Title: At1g63810 Nucleolar protein, Arabidopsis thaliana [Q0WVM5]

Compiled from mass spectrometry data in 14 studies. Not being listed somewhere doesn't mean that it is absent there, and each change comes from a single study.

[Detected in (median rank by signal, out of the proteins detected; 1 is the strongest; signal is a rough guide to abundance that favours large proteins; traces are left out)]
• seed | no. 280 of 7800 (1 study)
• embryo | no. 370 of 1900 (1 study)
• root | no. 2400 of 6200 (2 studies)
• mature pollen | no. 2000 of 3700 (1 study)
• whole plant | no. 4400 of 8500 (2 studies, 4300 to 4600)

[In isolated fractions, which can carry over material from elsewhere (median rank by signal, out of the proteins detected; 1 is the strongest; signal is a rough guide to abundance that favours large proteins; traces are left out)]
• leaf, cell wall | no. 430 of 2300 (1 study)
• inflorescence, nuclei-enriched extract | no. 520 of 3200 (1 study)
• root, plasma membrane | no. 1000 of 4800 (1 study)
• seed, polysomes | no. 1500 of 5300 (1 study)

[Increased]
• seeds of Arabidopsis thaliana accession Col-0; imbibed (48 h) vs after-ripened seeds, monosomal fraction: 5.3× (n=3)
• seeds of Arabidopsis thaliana accession Col-0; imbibed (48 h) vs freshly harvested seeds, polysomal fraction: 3.2× (n=3)

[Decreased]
• seeds of Arabidopsis thaliana accession Cvi-0 vs seeds of Arabidopsis thaliana accession Col-0; Cvi-0 vs Col-0, imbibed seeds, monosomal fraction: 5.2× (n=3)
• seeds of Arabidopsis thaliana accession Cvi-0 vs seeds of Arabidopsis thaliana accession Col-0; Cvi-0 vs Col-0, imbibed seeds, polysomal fraction: 2.4× (n=3)
• whole Arabidopsis thaliana plants; var1-1 mutant vs wild type, under cold stress at 12 °C: 2.3× (n=3)
• Arabidopsis thaliana plants; nitrogen starvation vs control with nitrogen, in atg5 knockout: 1.7× (n=4)

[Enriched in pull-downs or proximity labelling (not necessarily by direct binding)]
• anti-FLAG immunoprecipitates from crosslinked nuclei of Arabidopsis thaliana seedlings; VRN1-FLAG line #37 IP vs IP in wild type without the transgene: 4.8× (n=2)
• streptavidin pull-downs from 7-day-old Arabidopsis thaliana seedlings expressing TurboID-Venus-ROP6 vs streptavidin pull-downs from 7-day-old Arabidopsis thaliana seedlings expressing TurboID-YFP; TurboID-ROP6 pull-down vs TurboID-YFP alone, both mock-treated: 3.9× (n=3)
• streptavidin pull-downs from 7-day-old Arabidopsis thaliana seedlings expressing TurboID-Venus-ROP6 vs streptavidin pull-downs from 7-day-old Arabidopsis thaliana seedlings expressing TurboID-YFP; TurboID-ROP6 pull-down vs TurboID-YFP alone, both IAA-treated: 13× (n=3)